## SR-related and CTD-associated factor 4 (SCAF4) in Homo sapiens (entries 1 to 215 of 647)

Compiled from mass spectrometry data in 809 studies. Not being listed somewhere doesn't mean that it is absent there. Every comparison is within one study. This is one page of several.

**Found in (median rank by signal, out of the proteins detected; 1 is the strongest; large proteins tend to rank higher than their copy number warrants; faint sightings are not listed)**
  K029A cells	no. 730 of 6600 (1 study)
  OVCAR-3 cells	no. 820 of 7300 (3 studies, 700 to 2500)
  JJN-3 cells	no. 1000 of 8400 (1 study)
  embryoid bodies	no. 970 of 7200 (1 study)
  B cells	no. 810 of 4900 (2 studies, 410 to 1200)
  DKFZ-BT66 cells	no. 940 of 5700 (1 study)
  iPSC-derived neuronal cells	no. 1100 of 7600 (1 study)
  telencephalic organoids	no. 1000 of 5900 (1 study)
  pluripotent stem cells	no. 1000 of 5600 (1 study)
  mammary xenograft tumor (Homo sapiens with Mus musculus)	no. 1200 of 8100 (1 study)
  teratoma	no. 820 of 3400 (1 study)
  spleen	no. 800 of 3200 (1 study)
  CD4+ T cells	no. 1300 of 7700 (3 studies, 710 to 1600)
  cardiac organoids	no. 1200 of 6600 (1 study)
  PSN1 cells	no. 1400 of 8900 (1 study)
  OV231 cells	no. 1300 of 7200 (1 study)
  peripheral blood AML blasts	no. 1100 of 5500 (1 study)
  SEM cells	no. 1400 of 8100 (1 study)
  COR-L24 cells	no. 1400 of 8500 (1 study)
  OCI-Ly1 cells	no. 1400 of 7900 (1 study)
  RC-K8 cells	no. 1400 of 7800 (1 study)
  peripheral blood leukemia cells	no. 1200 of 5600 (3 studies, 1200 to 1900)
  T-REx-293 cells	no. 1300 of 7100 (2 studies, 1300 to 1400)
  KBM-7 cells	no. 1400 of 7500 (1 study)
  1411H cells	no. 740 of 2100 (1 study)
  T2 cells	no. 1100 of 4700 (1 study)
  DU145 cells	no. 1300 of 6200 (2 studies, 940 to 1700)
  D283 Med cells	no. 1700 of 9600 (1 study)
  OVCAR-8 cells	no. 1400 of 6300 (2 studies, 1200 to 1500)
  HMC3 cells	no. 1600 of 8200 (1 study)
  AML blasts	no. 1400 of 5800 (2 studies, 1200 to 1600)
  MOLT-4 cells	no. 1400 of 5600 (2 studies, 980 to 1700)
  testis	no. 1400 of 5700 (1 study)
  UT-7 cells	no. 1400 of 5900 (1 study)
  SNU-C5 cells (Homo sapiens with Escherichia coli)	no. 1800 of 9100 (1 study)
  HFFF-TERT fibroblasts (Homo sapiens with human cytomegalovirus)	no. 1400 of 5800 (1 study)
  OV81.2 cells	no. 1600 of 7200 (1 study)
  cultured breast cell line	no. 1600 of 6900 (1 study)
  SNU-C5 cells	no. 1700 of 8000 (1 study)
  KYSE-270 cells	no. 1700 of 8300 (1 study)
  KM12 cells	no. 1400 of 5500 (2 studies, 1200 to 1600)
  Ishikawa cells	no. 1600 of 6800 (1 study)
  glioma stem cells	no. 1600 of 7000 (3 studies, 1200 to 3700)
  A431 cells	no. 1800 of 8000 (2 studies, 1200 to 2300)
  neural progenitor cells	no. 1700 of 7300 (3 studies, 1600 to 1900)
  iPSC-derived neural cells	no. 1800 of 8300 (1 study)
  neurons	no. 1500 of 5800 (1 study)
  BJ-5ta cells	no. 1600 of 6400 (1 study)
  451Lu cells	no. 1300 of 4000 (1 study)
  acute myeloid leukemia cells	no. 1300 of 4300 (1 study)
  DKFZ-BT40 cells	no. 1500 of 5600 (1 study)
  THP-1 cells	no. 1600 of 5900 (13 studies, middle half 1400 to 1800)
  T-ALL cells	no. 1400 of 4800 (2 studies, 1300 to 1500)
  fibroblasts (Homo sapiens with Human betaherpesvirus 5)	no. 1700 of 6900 (1 study)
  double-positive cells	no. 1600 of 5800 (1 study)
  KM12C cells	no. 1700 of 6800 (1 study)
  RKO cells	no. 1600 of 5600 (8 studies, middle half 1200 to 1900)
  induced pluripotent stem cells	no. 1800 of 7700 (15 studies, middle half 1500 to 2500)
  MCF7-TR cells	no. 750 of 1300 (1 study)
  HFFF-TERT fibroblasts (Homo sapiens with Human betaherpesvirus 5)	no. 1800 of 7000 (2 studies, 1600 to 1900)
  MKL-1 cells (Homo sapiens with Merkel cell polyomavirus)	no. 1300 of 3900 (1 study)
  neural stem cells	no. 1900 of 8400 (2 studies, 1900 to 2000)
  LP-1 cells	no. 1900 of 8100 (1 study)
  AMO-1 cells	no. 1400 of 3900 (2 studies, 1300 to 1500)
  HEK293T cells (Homo sapiens with Severe acute respiratory syndrome coronavirus 2)	no. 1600 of 5200 (1 study)
  embryonic stem cells	no. 1900 of 7100 (6 studies, 830 to 2700)
  iPSC-derived cardiomyocytes	no. 1800 of 6400 (4 studies, 1500 to 2200)
  NALM-6 cells	no. 2000 of 8100 (1 study)
  C-28/I2 cells	no. 1400 of 3800 (1 study)
  stem cell-derived cerebral organoids	no. 1700 of 5600 (1 study)
  ML-2 cells	no. 1700 of 5800 (1 study)
  KM12SM cells	no. 1800 of 6700 (1 study)
  U1 cells (Homo sapiens with Human immunodeficiency virus 1)	no. 1800 of 6400 (1 study)
  HEK293T cells	no. 1700 of 5600 (37 studies, middle half 1400 to 2300)
  SW1990 cells	no. 1900 of 7000 (1 study)
  HFFF-TERT fibroblasts	no. 1900 of 6900 (2 studies, 1300 to 2500)
  trophectoderm-like cells	no. 2100 of 8600 (1 study)
  BT40 cells	no. 1600 of 4600 (1 study)
  CD34+ hematopoietic stem/progenitor cells	no. 1900 of 7000 (1 study)
  HFFF-TERT fibroblasts (Homo sapiens with Vaccinia virus)	no. 1900 of 6900 (2 studies, 1400 to 2500)
  SU.86.86 cells	no. 2100 of 7900 (1 study)
  GSC456 glioblastoma stem cells	no. 2000 of 7000 (1 study)
  HEK293 cells	no. 1800 of 6000 (40 studies, middle half 1500 to 2300)
  gastric cancer cell lines	no. 2000 of 7500 (1 study)
  RT-112 cells	no. 1200 of 2600 (1 study)
  MIA PaCa-2 cells	no. 1800 of 6100 (7 studies, 790 to 2900)
  Jurkat cells	no. 1900 of 6200 (15 studies, middle half 1600 to 2500)
  Merkel cell carcinoma xenograft tumor (Homo sapiens with Mus musculus)	no. 2500 of 11000 (1 study)
  memory T cells	no. 1800 of 5500 (1 study)
  WaGa cells (Homo sapiens with Merkel cell polyomavirus)	no. 1500 of 4200 (1 study)
  THP-1 cells (Homo sapiens with Semliki Forest virus)	no. 1700 of 4900 (1 study)
  fibroblasts (Homo sapiens with human cytomegalovirus)	no. 2000 of 6600 (1 study)
  MCF7 and T47D cells	no. 2100 of 7400 (1 study)
  naive T cells	no. 1800 of 5400 (1 study)
  MEG-01 cells	no. 2100 of 7300 (2 studies, 1600 to 2500)
  JeKo-1 cells	no. 1800 of 5500 (1 study)
  HAP1 cells	no. 2000 of 7100 (10 studies, middle half 1700 to 2600)
  A2780 cells	no. 2100 of 7300 (3 studies, 1300 to 2900)
  NB4 cells	no. 1900 of 6000 (1 study)
  LM2 cells	no. 2100 of 7400 (1 study)
  peripheral blood mononuclear cells	no. 1900 of 6100 (4 studies, 1400 to 3100)
  regulatory T cells	no. 1400 of 3100 (1 study)
  CD34+ bone marrow cells	no. 1600 of 4100 (1 study)
  K562 cells	no. 1900 of 6100 (21 studies, middle half 1600 to 2300)
  Mono-Mac-6 cells	no. 1900 of 6000 (1 study)
  HEK293 Flp-In cells	no. 2200 of 8400 (1 study)
  KG-1a cells	no. 1900 of 6000 (1 study)
  urothelial cells (Homo sapiens with BK polyomavirus)	no. 2100 of 7500 (1 study)
  conventional CD4+ T cells	no. 1300 of 3000 (1 study)
  ALL-SIL cells	no. 1400 of 3300 (1 study)
  urothelial cells	no. 2200 of 7500 (1 study)
  HLE-B3 cells	no. 1700 of 4600 (1 study)
  Ewing sarcoma cells	no. 2100 of 7300 (1 study)
  CD3+ T cells	no. 1400 of 3100 (1 study)
  brain	no. 2000 of 6300 (1 study)
  chronic lymphocytic leukemia cells	no. 1600 of 3800 (3 studies, 1000 to 2200)
  U937 cells	no. 1800 of 5400 (6 studies, 1400 to 2000)
  A549 cells (Homo sapiens with Human adenovirus C serotype 5)	no. 1900 of 5600 (1 study)
  Flp-In 293 cells	no. 2200 of 7700 (1 study)
  SET-2 cells	no. 2000 of 5900 (1 study)
  tumor	no. 2000 of 6200 (1 study)
  NCI-H929 cells	no. 2400 of 8500 (1 study)
  monocytes	no. 1500 of 3400 (2 studies, 1000 to 2000)
  P12-ICHIKAWA cells	no. 1500 of 3300 (1 study)
  neuroblastoma cells	no. 1600 of 3800 (1 study)
  kidney organoids	no. 1600 of 3800 (2 studies, 1100 to 2100)
  SIG-M5 cells	no. 2000 of 5800 (1 study)
  KARPAS-45 cells	no. 1500 of 3400 (1 study)
  mesenchymal stem cells	no. 2200 of 7200 (2 studies, 1400 to 3000)
  OCI-AML3 cells	no. 1700 of 4300 (3 studies, 1600 to 1900)
  patient-derived glioblastoma cells	no. 1700 of 4100 (1 study)
  THP-1 macrophages (Homo sapiens with Vaccinia virus)	no. 2200 of 7200 (1 study)
  OCI-AML2 cells	no. 1900 of 5200 (2 studies, 1800 to 2000)
  BE(2)-C cells	no. 1900 of 5400 (2 studies, 1800 to 2100)
  Patu-T cells	no. 1400 of 2800 (1 study)
  KG-1 cells	no. 2000 of 6000 (1 study)
  fibroblasts (Homo sapiens with Murine respirovirus)	no. 2300 of 7300 (1 study)
  AC16 cells	no. 2100 of 6500 (2 studies, 1800 to 2400)
  SK-MEL-28 cells	no. 2200 of 7000 (2 studies, 1500 to 3000)
  CuFi-5 cells	no. 1600 of 3700 (1 study)
  midbrain organoids	no. 2100 of 6300 (1 study)
  tonsil	no. 1900 of 5000 (1 study)
  TIG-3 cells	no. 2200 of 6700 (1 study)
  PEO1 cells	no. 2100 of 6300 (1 study)
  Ramos cells	no. 1800 of 4500 (5 studies, 1400 to 2700)
  pluripotent stem cell-derived neurons	no. 1700 of 4100 (1 study)
  H441 cells	no. 2400 of 7600 (3 studies, 1200 to 3100)
  prostate tumor orthograft (Homo sapiens with Mus musculus)	no. 1500 of 3100 (1 study)
  NB1 cells	no. 2500 of 8300 (2 studies, 2300 to 2700)
  cultured adipocytes	no. 2100 of 6000 (1 study)
  IMR-32 cells	no. 1500 of 3200 (1 study)
  foreskin fibroblasts	no. 2300 of 7200 (1 study)
  A-498 cells	no. 2400 of 7400 (1 study)
  HSB-2 cells	no. 1600 of 3300 (1 study)
  VM-Cub-1 cells	no. 1300 of 2400 (1 study)
  colon organoids	no. 2400 of 7500 (1 study)
  SW620 cells	no. 2300 of 6700 (4 studies, 1400 to 2700)
  medulloblastoma	no. 2400 of 7700 (2 studies, 2100 to 2700)
  urothelial tumor cells	no. 1700 of 3700 (1 study)
  iPSC-derived neurons	no. 2300 of 6800 (6 studies, 860 to 4600)
  NLF cells	no. 1700 of 3600 (1 study)
  SH-SY5Y cells	no. 2400 of 7500 (13 studies, middle half 1600 to 2900)
  cancer cell lines	no. 2300 of 6900 (2 studies, 920 to 3700)
  OCI-AML5 cells	no. 2100 of 5900 (1 study)
  ME-1 cells	no. 2100 of 5800 (1 study)
  lymphoma cell lines	no. 2700 of 9100 (1 study)
  pancreatic cancer cells	no. 2400 of 7000 (2 studies, 1200 to 3500)
  SW480 and SW620 cells	no. 1700 of 3700 (1 study)
  PL-21 cells	no. 2100 of 5700 (1 study)
  THP-1 macrophages	no. 2100 of 5500 (5 studies, 1300 to 2300)
  skin tumor	no. 2300 of 6500 (1 study)
  hTERT RPE-1 cells	no. 2500 of 7800 (2 studies, 2300 to 2700)
  293T cells	no. 2100 of 5400 (2 studies, 1500 to 2600)
  HFFF2 cells (Homo sapiens with Human betaherpesvirus 5)	no. 2300 of 6800 (1 study)
  RS4;11 cells	no. 2200 of 5800 (1 study)
  iPSC-derived cortical neurons	no. 2100 of 5500 (2 studies, 1900 to 2300)
  neutrophils	no. 1500 of 2700 (2 studies, 1400 to 1600)
  CD8+ CAR-T cells	no. 2300 of 6400 (1 study)
  BLM cells	no. 2500 of 7700 (1 study)
  SCC13 cells	no. 1900 of 4400 (1 study)
  AML cells	no. 2200 of 6000 (3 studies, 1700 to 2300)
  PEER cells	no. 1700 of 3400 (1 study)
  KM12L4a cells	no. 2100 of 5600 (1 study)
  LOUCY cells	no. 1700 of 3600 (1 study)
  RD cells	no. 2500 of 7700 (2 studies, 2200 to 2800)
  PLB-985 cells	no. 2200 of 5900 (1 study)
  SU-DIPGXIII cells	no. 1500 of 2600 (1 study)
  EOL-1 cells	no. 2200 of 5900 (1 study)
  urothelial tumoroids	no. 1800 of 3800 (1 study)
  mammary epithelial and breast cancer cell lines	no. 1900 of 4300 (1 study)
  T24 cells	no. 2300 of 6400 (2 studies, 1800 to 2800)
  KMS-34 cells	no. 2000 of 4700 (1 study)
  Huh7 cells (Homo sapiens with Severe acute respiratory syndrome coronavirus 2)	no. 2200 of 5900 (2 studies, 2200 to 2300)
  CCRF-CEM cells	no. 1800 of 3600 (1 study)
  RERF-LC-KJ cells	no. 1700 of 3300 (1 study)
  HBLAK cells	no. 1400 of 2400 (1 study)
  ovarian clear cell carcinoma cells	no. 2300 of 6100 (1 study)
  iPSC-derived macrophages	no. 2500 of 7200 (2 studies, 2400 to 2500)
  MV4-11 cells	no. 2300 of 6300 (6 studies, 1700 to 4000)
  BT-20 cells	no. 2300 of 6000 (2 studies, 2000 to 2600)
  293T cells (Homo sapiens with Severe acute respiratory syndrome coronavirus 2)	no. 2600 of 7600 (1 study)
  MM6 cells	no. 2300 of 5900 (1 study)
  N/TERT-1 keratinocytes	no. 2500 of 6900 (1 study)
  TEX cells	no. 2400 of 6800 (1 study)
  HEL92.1.7 cells	no. 2300 of 5800 (1 study)
  SK-N-BE(2) cells (Homo sapiens with Human alphaherpesvirus 3)	no. 2200 of 5600 (1 study)
  MDA-MB-468 cells	no. 2400 of 6700 (3 studies, 2400 to 3200)
  HMy2.C1R cells	no. 2600 of 7700 (1 study)
  frontal lobe	no. 1600 of 3000 (1 study)
  Huh7 cells	no. 2600 of 7400 (9 studies, middle half 2200 to 3000)
  fibroblasts	no. 2500 of 7000 (4 studies, 1400 to 2700)
  PC-3 cells	no. 2400 of 6600 (6 studies, 2200 to 3400)
  vertebra bone marrow	no. 2200 of 5400 (1 study)
  pancreatic neuroendocrine neoplasm	no. 2500 of 7000 (1 study)
  iPSC-derived cardiac cells	no. 2500 of 6800 (1 study)